Proteins detected in FACS-sorted secretory progenitor and deep crypt secretory cells from the mouse colon (rows 1–377 of 1132)

This population was flow-sorted from young adult C57BL/6 mouse colon epithelium. It consists mainly of secretory-lineage progenitors and deep crypt secretory cells, which sit beside stem cells at the crypt base, with a possible minor share of goblet cells. Sorting used Epcam, Cd44, Cd24 and cKit on cells released without protease, and small numbers of cells were analysed by label-free mass spectrometry.

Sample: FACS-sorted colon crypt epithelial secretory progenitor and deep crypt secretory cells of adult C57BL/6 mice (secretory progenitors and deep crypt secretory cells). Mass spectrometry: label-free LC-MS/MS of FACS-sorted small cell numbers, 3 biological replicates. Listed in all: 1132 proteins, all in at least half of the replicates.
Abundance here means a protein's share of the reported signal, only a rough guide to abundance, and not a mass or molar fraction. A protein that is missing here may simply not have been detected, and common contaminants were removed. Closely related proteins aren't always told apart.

  H2bc7/Hist1h2bp/H2bc26/… Histone H2B type 1-F/J/L — 5.8%
  H2ac12/H2ac25/H2ac15/… Histone H2A type 1-H — 5.5%
  Krt8 Keratin, type II cytoskeletal 8 — 5.1%
  Agr2 Anterior gradient protein 2 homolog — 4%
  Actg1/Actb Actin, cytoplasmic 2 — 3.7%
  H4c1 Histone H4 — 3.5%
  Krt19 Keratin, type I cytoskeletal 19 — 3.4%
  H3c2/H3-5/H3-3a/… Histone H3.2 — 1.9%
  Atp5f1b ATP synthase F(1) complex catalytic subunit beta, mitochondrial — 1.7%
  H1-3 Histone H1.3 — 1.5%
  Atp5f1a ATP synthase F(1) complex subunit alpha, mitochondrial — 1.3%
  Pdia3 Protein disulfide-isomerase A3 — 1.3%
  Krt18 Keratin, type I cytoskeletal 18 — 1.2%
  GRP78_MOUSE 78 kDa glucose-regulated protein — 1%
  Hspa8 Heat shock cognate 71 kDa protein — 0.99%
  Ppia Peptidyl-prolyl cis-trans isomerase A — 0.93%
  Krt7 Keratin, type II cytoskeletal 7 — 0.9%
  H2ac20/Hist2h2aa1 Histone H2A type 2-C — 0.78%
  Eef1a1 Elongation factor 1-alpha 1 — 0.72%
  Tkt Transketolase — 0.69%
  P4hb Protein disulfide-isomerase — 0.69%
  Myh9 Myosin-9 — 0.68%
  Hspd1 60 kDa heat shock protein, mitochondrial — 0.65%
  Hsp90ab1 Heat shock protein HSP 90-beta — 0.63%
  Cse1l Exportin-2 — 0.54%, seen in 2 of 3
  Tubb4b/Tubb4a Tubulin beta-4B chain — 0.52%
  Tuba1a/Tuba3a Tubulin alpha-1A chain — 0.51%
  Mdh2 Malate dehydrogenase, mitochondrial — 0.49%
  Lgals4 Galectin-4 — 0.48%
  H1-5 Histone H1.5 — 0.47%
  H1-4 Histone H1.4 — 0.47%
  Atp1a1 Sodium/potassium-transporting ATPase subunit alpha-1 — 0.46%
  Hsp90b1 Endoplasmin — 0.45%
  Aldh1b1 Aldehyde dehydrogenase X, mitochondrial — 0.44%
  Ywhaz 14-3-3 protein zeta/delta — 0.41%
  Hnrnpa2b1 Heterogeneous nuclear ribonucleoproteins A2/B1 — 0.37%
  Rrbp1 Ribosome-binding protein 1 — 0.37%
  Slc25a5 ADP/ATP translocase 2 — 0.36%
  Uba52/Rps27a/Ubb/… Ubiquitin-ribosomal protein eL40 fusion protein — 0.36%
  Hmgcs2 Hydroxymethylglutaryl-CoA synthase, mitochondrial — 0.35%
  Calr Calreticulin — 0.34%
  H1-2 Histone H1.2 — 0.34%
  Lmna Prelamin-A/C — 0.34%
  Aco2 Aconitate hydratase, mitochondrial — 0.33%
  Eef2 Elongation factor 2 — 0.32%
  Hspe1 10 kDa heat shock protein, mitochondrial — 0.31%
  Ckmt1 Creatine kinase U-type, mitochondrial — 0.3%
  Aldoa Fructose-bisphosphate aldolase A — 0.3%
  Cmpk1 UMP-CMP kinase — 0.27%
  Gapdh Glyceraldehyde-3-phosphate dehydrogenase — 0.27%
  Plec Plectin — 0.26%
  Tpi1 Triosephosphate isomerase — 0.25%
  Golm1 Golgi membrane protein 1 — 0.25%
  Uqcrfs1 Cytochrome b-c1 complex subunit Rieske, mitochondrial — 0.24%
  GRP75_MOUSE Stress-70 protein, mitochondrial — 0.24%
  Myh14 Myosin-14 — 0.24%
  H1-1 Histone H1.1 — 0.24%
  Prdx1 Peroxiredoxin-1 — 0.24%
  Actc1/Acta2/Acta1/… Actin, alpha cardiac muscle 1 — 0.24%
  Vil1 Villin-1 — 0.24%
  Eno1 Alpha-enolase — 0.23%
  Aldh2 Aldehyde dehydrogenase, mitochondrial — 0.23%
  Eppk1 Epiplakin — 0.23%
  Hnrnpa3 Heterogeneous nuclear ribonucleoprotein A3 — 0.22%
  Vcp Transitional endoplasmic reticulum ATPase — 0.22%
  Lmnb1 Lamin-B1 — 0.22%
  Hnrnpu Heterogeneous nuclear ribonucleoprotein U — 0.21%
  Dsp Desmoplakin — 0.21%
  Muc2 Mucin-2 — 0.21%
  Pkm Pyruvate kinase PKM — 0.2%
  Ptma Prothymosin alpha — 0.2%
  Anxa4 Annexin A4 — 0.2%
  Hnrnpk Heterogeneous nuclear ribonucleoprotein K — 0.19%
  Ncl Nucleolin — 0.19%
  Pdia4 Protein disulfide-isomerase A4 — 0.19%
  Taldo1 Transaldolase — 0.18%
  Rpsa Small ribosomal subunit protein uS2 — 0.18%
  Rpl6 Large ribosomal subunit protein eL6 — 0.18%
  Flna Filamin-A — 0.17%
  Gmds GDP-mannose 4,6 dehydratase — 0.17%
  Mvp Major vault protein — 0.17%
  Rpn1 Dolichyl-diphosphooligosaccharide--protein glycosyltransferase subunit 1 — 0.16%
  Etfb Electron transfer flavoprotein subunit beta — 0.16%
  CALM_MOUSE Calmodulin — 0.16%
  Uqcrc2 Cytochrome b-c1 complex subunit 2, mitochondrial — 0.16%
  Cfl1 Cofilin-1 — 0.16%
  H1-0 Histone H1.0 — 0.16%
  Pdia6 Protein disulfide-isomerase A6 — 0.16%
  Anxa2 Annexin A2 — 0.16%
  Gfpt1 Glutamine--fructose-6-phosphate aminotransferase [isomerizing] 1 — 0.16%
  Sptan1 Spectrin alpha chain, non-erythrocytic 1 — 0.16%
  Tpm3 Tropomyosin alpha-3 chain — 0.16%
  Cox4i1 Cytochrome c oxidase subunit 4 isoform 1, mitochondrial — 0.16%
  Mdh1 Malate dehydrogenase, cytoplasmic — 0.16%
  Rpl7 Large ribosomal subunit protein uL30 — 0.15%
  Rpl13 Large ribosomal subunit protein eL13 — 0.15%
  Krt20 Keratin, type I cytoskeletal 20 — 0.15%
  Clca1 Calcium-activated chloride channel regulator 1 — 0.15%
  Cltc Clathrin heavy chain 1 — 0.15%
  Sod1 Superoxide dismutase [Cu-Zn] — 0.15%
  Rpl7a Large ribosomal subunit protein eL8 — 0.15%
  Atp5po ATP synthase peripheral stalk subunit OSCP, mitochondrial — 0.15%
  Acaa2 3-ketoacyl-CoA thiolase, mitochondrial — 0.15%
  Nans N-acetylneuraminate-9-phosphate synthase — 0.14%
  Tagln Transgelin — 0.14%
  S100a6 Protein S100-A6 — 0.14%
  Suclg1 Succinate--CoA ligase [ADP/GDP-forming] subunit alpha, mitochondrial — 0.14%
  Acsf2 Medium-chain acyl-CoA ligase ACSF2, mitochondrial — 0.14%
  PHB_MOUSE Prohibitin — 0.14%
  Uqcrc1 Cytochrome b-c1 complex subunit 1, mitochondrial — 0.14%
  H2az1/H2az2 Histone H2A.Z — 0.14%
  Myl6 Myosin light polypeptide 6 — 0.14%
  Rps3 Small ribosomal subunit protein uS3 — 0.14%
  Ganab Neutral alpha-glucosidase AB — 0.13%
  Ldha L-lactate dehydrogenase A chain — 0.13%
  Ppib Peptidyl-prolyl cis-trans isomerase B — 0.13%
  Hnrnpa1 Heterogeneous nuclear ribonucleoprotein A1 — 0.13%
  Etfa Electron transfer flavoprotein subunit alpha, mitochondrial — 0.13%
  Uba1 Ubiquitin-like modifier-activating enzyme 1 — 0.13%
  Actn4 Alpha-actinin-4 — 0.13%
  Pfn1 Profilin-1 — 0.13%
  Sptbn1 Spectrin beta chain, non-erythrocytic 1 — 0.13%
  Hadha Trifunctional enzyme subunit alpha, mitochondrial — 0.13%
  Idh1 Isocitrate dehydrogenase [NADP] cytoplasmic — 0.13%
  Eif4a1 Eukaryotic initiation factor 4A-I — 0.13%
  Rps14 Small ribosomal subunit protein uS11 — 0.12%
  Dpysl2 Dihydropyrimidinase-related protein 2 — 0.12%
  Acat1 Acetyl-CoA acetyltransferase, mitochondrial — 0.12%
  Pdxdc1 Pyridoxal-dependent decarboxylase domain-containing protein 1 — 0.12%
  Reg4 Regenerating islet-derived protein 4 — 0.12%
  Rps8 Small ribosomal subunit protein eS8 — 0.12%
  Tmsb10 Thymosin beta-10 — 0.12%
  Rpl8 Large ribosomal subunit protein uL2 — 0.12%
  Mpst 3-mercaptopyruvate sulfurtransferase — 0.12%
  Nucb1 Nucleobindin-1 — 0.12%
  Hnrnpm Heterogeneous nuclear ribonucleoprotein M — 0.12%
  Flnb Filamin-B — 0.12%
  Ywhae 14-3-3 protein epsilon — 0.11%
  Npm1 Nucleophosmin — 0.11%
  Rps3a Small ribosomal subunit protein eS1 — 0.11%
  Prdx2 Peroxiredoxin-2 — 0.11%
  Rpl18 Large ribosomal subunit protein eL18 — 0.11%
  Pgk1 Phosphoglycerate kinase 1 — 0.11%
  Cox5b Cytochrome c oxidase subunit 5B, mitochondrial — 0.11%
  Txndc5 Thioredoxin domain-containing protein 5 — 0.11%
  Tufm Elongation factor Tu, mitochondrial — 0.11%
  Hsp90aa1 Heat shock protein HSP 90-alpha — 0.11%
  Pcbp1 Poly(rC)-binding protein 1 — 0.11%
  Ca2 Carbonic anhydrase 2 — 0.11%
  Hadhb Trifunctional enzyme subunit beta, mitochondrial — 0.11%
  Eef1d Elongation factor 1-delta — 0.11%
  Glud1 Glutamate dehydrogenase 1, mitochondrial — 0.11%
  Dbi Acyl-CoA-binding protein — 0.11%
  Oat Ornithine aminotransferase, mitochondrial — 0.11%
  Ptbp1 Polypyrimidine tract-binding protein 1 — 0.11%
  Vdac1 Non-selective voltage-gated ion channel VDAC1 — 0.11%
  Cdh17 Cadherin-17 — 0.1%
  Rps7 Small ribosomal subunit protein eS7 — 0.1%
  Tagln2 Transgelin-2 — 0.1%
  Atp2a3 Sarcoplasmic/endoplasmic reticulum calcium ATPase 3 — 0.1%
  Rps20 Small ribosomal subunit protein uS10 — 0.1%
  Sdha Succinate dehydrogenase [ubiquinone] flavoprotein subunit, mitochondrial — 0.1%
  Cox6a1 Cytochrome c oxidase subunit 6A1, mitochondrial — 0.1%
  Atp5f1d ATP synthase F(1) complex subunit delta, mitochondrial — 0.099%
  Rpl4 Large ribosomal subunit protein uL4 — 0.099%
  Ddx5 Probable ATP-dependent RNA helicase DDX5 — 0.098%
  Slc12a2 Solute carrier family 12 member 2 — 0.098%
  Hdlbp Vigilin — 0.098%
  Cox5a Cytochrome c oxidase subunit 5A, mitochondrial — 0.098%
  Acly ATP-citrate synthase — 0.097%
  Sfpq Splicing factor, proline- and glutamine-rich — 0.097%
  Prep Prolyl endopeptidase — 0.096%, seen in 2 of 3
  Tmpo Lamina-associated polypeptide 2, isoforms beta/delta/epsilon/gamma — 0.095%
  Hnrnpf Heterogeneous nuclear ribonucleoprotein F — 0.094%
  Cs Citrate synthase, mitochondrial — 0.094%
  Phb2 Prohibitin-2 — 0.093%
  Dld Dihydrolipoyl dehydrogenase, mitochondrial — 0.092%
  Ogdh 2-oxoglutarate dehydrogenase complex component E1 — 0.092%
  Hadh Hydroxyacyl-coenzyme A dehydrogenase, mitochondrial — 0.092%
  Tubb5 Tubulin beta-5 chain — 0.092%
  Rpl29 Large ribosomal subunit protein eL29 — 0.091%
  Hbb-b1 Hemoglobin subunit beta-1 — 0.089%
  Rps6 Small ribosomal subunit protein eS6 — 0.089%
  Suclg2 Succinate--CoA ligase [GDP-forming] subunit beta, mitochondrial — 0.088%
  Cct3 T-complex protein 1 subunit gamma — 0.088%
  Adh1 Alcohol dehydrogenase 1 — 0.087%
  Rack1 Small ribosomal subunit protein RACK1 — 0.087%
  Cox6c Cytochrome c oxidase subunit 6C — 0.087%
  Rab1a Ras-related protein Rab-1A — 0.086%
  Gdi2 Rab GDP dissociation inhibitor beta — 0.085%
  Wdr1 WD repeat-containing protein 1 — 0.084%
  Ctnna1 Catenin alpha-1 — 0.083%
  Rps13 Small ribosomal subunit protein uS15 — 0.083%
  Hnrnpab Heterogeneous nuclear ribonucleoprotein A/B — 0.083%
  Papss2 Bifunctional 3'-phosphoadenosine 5'-phosphosulfate synthase 2 — 0.082%
  Copa Coatomer subunit alpha — 0.082%
  Rps4x Small ribosomal subunit protein eS4 — 0.082%
  Pabpc1 Polyadenylate-binding protein 1 — 0.082%
  Eef1g Elongation factor 1-gamma — 0.082%
  Fam3d Protein FAM3D — 0.081%
  Atp5me ATP synthase F(0) complex subunit e, mitochondrial — 0.081%
  Ca1 Carbonic anhydrase 1 — 0.081%
  Atp5pd ATP synthase peripheral stalk subunit d, mitochondrial — 0.081%
  Ywhab 14-3-3 protein beta/alpha — 0.079%
  Idh2 Isocitrate dehydrogenase [NADP], mitochondrial — 0.079%
  Sqor Sulfide:quinone oxidoreductase, mitochondrial — 0.079%
  Immt MICOS complex subunit Mic60 — 0.078%
  Rpl23a Large ribosomal subunit protein uL23 — 0.078%
  Txn Thioredoxin — 0.078%
  Rpl15 Large ribosomal subunit protein eL15 — 0.078%
  Ran GTP-binding nuclear protein Ran — 0.078%
  Hnrnpc Heterogeneous nuclear ribonucleoproteins C1/C2 — 0.078%
  Arcn1 Coatomer subunit delta — 0.077%
  Acads Short-chain specific acyl-CoA dehydrogenase, mitochondrial — 0.077%
  Jup Junction plakoglobin — 0.077%
  Rpl12 Large ribosomal subunit protein uL11 — 0.076%
  Rps11 Small ribosomal subunit protein uS17 — 0.075%
  Cct2 T-complex protein 1 subunit beta — 0.075%
  Atp1b1 Sodium/potassium-transporting ATPase subunit beta-1 — 0.074%
  Rpl11 Large ribosomal subunit protein uL5 — 0.074%
  Gstp1 Glutathione S-transferase P 1 — 0.074%
  Epcam Epithelial cell adhesion molecule — 0.073%
  Ybx1 Y-box-binding protein 1 — 0.073%
  Macroh2a1 Core histone macro-H2A.1 — 0.073%
  UD17C_MOUSE UDP-glucuronosyltransferase 1-7C — 0.073%
  Actn1 Alpha-actinin-1 — 0.073%
  Psma1 Proteasome subunit alpha type-1 — 0.072%
  Ndufs1 NADH-ubiquinone oxidoreductase 75 kDa subunit, mitochondrial — 0.072%
  Rps16 Small ribosomal subunit protein uS9 — 0.072%
  Rpl27 Large ribosomal subunit protein eL27 — 0.071%
  Rps9 Small ribosomal subunit protein uS4 — 0.071%
  Akr1a1 Aldo-keto reductase family 1 member A1 — 0.071%
  Vdac2 Non-selective voltage-gated ion channel VDAC2 — 0.071%
  Rpl5 Large ribosomal subunit protein uL18 — 0.07%
  Rplp2 Large ribosomal subunit protein P2 — 0.07%
  Arhgdia Rho GDP-dissociation inhibitor 1 — 0.069%
  Rpl14 Large ribosomal subunit protein eL14 — 0.069%
  Gstm1 Glutathione S-transferase Mu 1 — 0.069%
  Sst Somatostatin — 0.068%
  Rps19 Small ribosomal subunit protein eS19 — 0.067%
  Nono Non-POU domain-containing octamer-binding protein — 0.066%
  Hmgb1 High mobility group protein B1 — 0.065%
  MPCP_MOUSE Phosphate carrier protein, mitochondrial — 0.065%
  Mtco2 Cytochrome c oxidase subunit 2 — 0.065%
  Rpn2 Dolichyl-diphosphooligosaccharide--protein glycosyltransferase subunit 2 — 0.065%
  Atp5pf ATP synthase peripheral stalk subunit F6, mitochondrial — 0.065%
  Maoa Amine oxidase [flavin-containing] A — 0.065%
  Rpl31 Large ribosomal subunit protein eL31 — 0.063%
  Rps2 Small ribosomal subunit protein uS5 — 0.063%
  Snd1 Staphylococcal nuclease domain-containing protein 1 — 0.063%
  Iqgap1 Ras GTPase-activating-like protein IQGAP1 — 0.062%
  Rpl3 Large ribosomal subunit protein uL3 — 0.062%
  Ctnnb1 Catenin beta-1 — 0.062%
  Acadm Medium-chain specific acyl-CoA dehydrogenase, mitochondrial — 0.062%
  Hyou1 Hypoxia up-regulated protein 1 — 0.061%
  Hnrnpl Heterogeneous nuclear ribonucleoprotein L — 0.061%
  Uqcrb Cytochrome b-c1 complex subunit 7 — 0.061%
  Rpl26 Large ribosomal subunit protein uL24 — 0.061%
  Serpinb1a Leukocyte elastase inhibitor A — 0.06%
  Idh3a Isocitrate dehydrogenase [NAD] subunit alpha, mitochondrial — 0.06%
  Cox6b1 Cytochrome c oxidase subunit 6B1 — 0.059%
  Tst Thiosulfate sulfurtransferase — 0.059%
  Atic Bifunctional purine biosynthesis protein ATIC — 0.059%
  Pdlim1 PDZ and LIM domain protein 1 — 0.059%
  Rab11b/Rab11a Ras-related protein Rab-11B — 0.058%
  Eci1 Enoyl-CoA delta isomerase 1, mitochondrial — 0.058%
  Lima1 LIM domain and actin-binding protein 1 — 0.058%
  Atp5f1c ATP synthase F(1) complex subunit gamma, mitochondrial — 0.058%
  Ces2c Acylcarnitine hydrolase — 0.057%, seen in 2 of 3
  Srsf3 Serine/arginine-rich splicing factor 3 — 0.057%
  Pgd 6-phosphogluconate dehydrogenase, decarboxylating — 0.057%
  Unc80 Protein unc-80 homolog — 0.056%
  Gsn Gelsolin — 0.056%
  Cct8 T-complex protein 1 subunit theta — 0.056%
  Ndufa4 Cytochrome c oxidase subunit NDUFA4 — 0.056%
  Rplp0 Large ribosomal subunit protein uL10 — 0.056%
  Rbmxl1/Rbmx RNA binding motif protein, X-linked-like-1 — 0.056%
  Tmed10 Transmembrane emp24 domain-containing protein 10 — 0.056%
  Ppp1r1b Protein phosphatase 1 regulatory subunit 1B — 0.056%
  Ak2 Adenylate kinase 2, mitochondrial — 0.055%
  Cbr1 Carbonyl reductase [NADPH] 1 — 0.055%
  Canx Calnexin — 0.055%
  Ddx39b Spliceosome RNA helicase Ddx39b — 0.054%
  Fh Fumarate hydratase, mitochondrial — 0.054%
  Ahcy Adenosylhomocysteinase — 0.053%
  Hmgb2 High mobility group protein B2 — 0.053%
  Tspan8 Tetraspanin-8 — 0.053%
  Aifm1 Apoptosis-inducing factor 1, mitochondrial — 0.053%
  Gne Bifunctional UDP-N-acetylglucosamine 2-epimerase/N-acetylmannosamine kinase — 0.052%
  Anxa1 Annexin A1 — 0.052%
  Prkcsh Glucosidase 2 subunit beta — 0.052%
  Got2 Aspartate aminotransferase, mitochondrial — 0.052%
  Vars1 Valine--tRNA ligase — 0.051%
  Alyref/Alyref2 THO complex subunit 4 — 0.05%
  Ezr Ezrin — 0.05%
  B4galnt2 Beta-1,4 N-acetylgalactosaminyltransferase 2 — 0.05%
  Nme1 Nucleoside diphosphate kinase A — 0.048%
  Erh Enhancer of rudimentary homolog — 0.048%
  Sh3bgrl3 SH3 domain-binding glutamic acid-rich-like protein 3 — 0.048%
  Cct4 T-complex protein 1 subunit delta — 0.048%
  Anxa11 Annexin A11 — 0.048%
  Arf3/Arf1/Arf2 ADP-ribosylation factor 3 — 0.047%
  Ywhaq 14-3-3 protein theta — 0.047%
  Fasn Fatty acid synthase — 0.047%
  Selenbp1/Selenbp2 Methanethiol oxidase — 0.047%
  Trim28 Transcription intermediary factor 1-beta — 0.046%
  Lasp1 LIM and SH3 domain protein 1 — 0.046%
  Dync1h1 Cytoplasmic dynein 1 heavy chain 1 — 0.046%
  Acadvl Very long-chain specific acyl-CoA dehydrogenase, mitochondrial — 0.046%
  Ctnnd1 Catenin delta-1 — 0.045%
  Lmnb2 Lamin-B2 — 0.045%
  Cap1 Adenylyl cyclase-associated protein 1 — 0.045%
  Fbl rRNA 2'-O-methyltransferase fibrillarin — 0.045%
  Ethe1 Persulfide dioxygenase ETHE1, mitochondrial — 0.044%
  Gale UDP-glucose 4-epimerase — 0.044%
  Gpi Glucose-6-phosphate isomerase — 0.044%
  Vcl Vinculin — 0.044%
  Rpl9 Large ribosomal subunit protein uL6 — 0.044%
  Wars1 Tryptophan--tRNA ligase, cytoplasmic — 0.044%
  Pebp1 Phosphatidylethanolamine-binding protein 1 — 0.044%
  Cct5 T-complex protein 1 subunit epsilon — 0.044%
  Rps18 Small ribosomal subunit protein uS13 — 0.043%
  Lap3 Cytosol aminopeptidase — 0.043%
  Psma7 Proteasome subunit alpha type-7 — 0.043%
  Dhx9 ATP-dependent RNA helicase A — 0.043%
  Sri Sorcin — 0.043%
  Snrpd1 Small nuclear ribonucleoprotein Sm D1 — 0.043%
  Set Protein SET — 0.042%
  Mapk3 Mitogen-activated protein kinase 3 — 0.042%
  Ugp2 UTP--glucose-1-phosphate uridylyltransferase — 0.042%
  Psma6 Proteasome subunit alpha type-6 — 0.041%
  Rpl22 Large ribosomal subunit protein eL22 — 0.041%
  Sfn 14-3-3 protein sigma — 0.041%
  Rpl34 Large ribosomal subunit protein eL34 — 0.041%
  Misp Mitotic interactor and substrate of PLK1 — 0.041%
  Dlst Dihydrolipoyllysine-residue succinyltransferase component of 2-oxoglutarate dehydrogenase complex, mitochondrial — 0.041%
  Prdx6 Peroxiredoxin-6 — 0.04%
  Lrrc59 Leucine-rich repeat-containing protein 59 — 0.04%
  Dstn Destrin — 0.04%
  Khsrp Far upstream element-binding protein 2 — 0.04%
  Rpl10a Large ribosomal subunit protein uL1 — 0.04%
  PCTL_MOUSE PCTP-like protein — 0.04%
  Kpnb1 Importin subunit beta-1 — 0.039%
  Copg1 Coatomer subunit gamma-1 — 0.039%
  Hnrnph1 Heterogeneous nuclear ribonucleoprotein H — 0.039%
  Bsg Basigin — 0.039%
  Lgals3 Galectin-3 — 0.039%
  Ywhah 14-3-3 protein eta — 0.039%
  Ddost Dolichyl-diphosphooligosaccharide--protein glycosyltransferase 48 kDa subunit — 0.038%
  Acadl Long-chain specific acyl-CoA dehydrogenase, mitochondrial — 0.038%
  Tcp1 T-complex protein 1 subunit alpha — 0.038%
  ADSV_MOUSE Adseverin — 0.038%
  Letm1 Mitochondrial proton/calcium exchanger protein — 0.038%
  Chchd3 MICOS complex subunit Mic19 — 0.038%
  Prdx4 Peroxiredoxin-4 — 0.038%
  Atp5mf ATP synthase F(0) complex subunit f, mitochondrial — 0.038%
  Mthfd1 C-1-tetrahydrofolate synthase, cytoplasmic — 0.037%
  Rps28 Small ribosomal subunit protein eS28 — 0.037%
  Gfus GDP-L-fucose synthase — 0.037%
  Rps17 Small ribosomal subunit protein eS17 — 0.037%
  Galnt7 N-acetylgalactosaminyltransferase 7 — 0.036%
  Srsf1 Serine/arginine-rich splicing factor 1 — 0.036%
  Pgam1 Phosphoglycerate mutase 1 — 0.036%
  Cyb5b Cytochrome b5 type B — 0.036%
  Cyb5a Cytochrome b5 — 0.036%
  Sdhb Succinate dehydrogenase [ubiquinone] iron-sulfur subunit, mitochondrial — 0.036%
  Hspa4 Heat shock 70 kDa protein 4 — 0.036%
  Tardbp TAR DNA-binding protein 43 — 0.036%
  CES1D_MOUSE Carboxylesterase 1D — 0.035%
  Srsf7 Serine/arginine-rich splicing factor 7 — 0.035%
  Fkbp4 Peptidyl-prolyl cis-trans isomerase FKBP4 — 0.035%
  Echs1 Enoyl-CoA hydratase, mitochondrial — 0.035%
  Ppp2r1a Serine/threonine-protein phosphatase 2A 65 kDa regulatory subunit A alpha isoform — 0.035%
  Atp5pb ATP synthase peripheral stalk subunit b, mitochondrial — 0.035%
  Pdia5 Protein disulfide-isomerase A5 — 0.035%
  Zg16 Zymogen granule membrane protein 16 — 0.035%
  Rps10 Small ribosomal subunit protein eS10 — 0.034%

Agr2, a protein-disulfide isomerase needed for mucin folding, ranks fourth, above most housekeeping proteins. ER folding and secretory machinery is prominent as well, including Pdia3, P4hb, GRP78, calreticulin and Rrbp1, in keeping with a secretory cell type.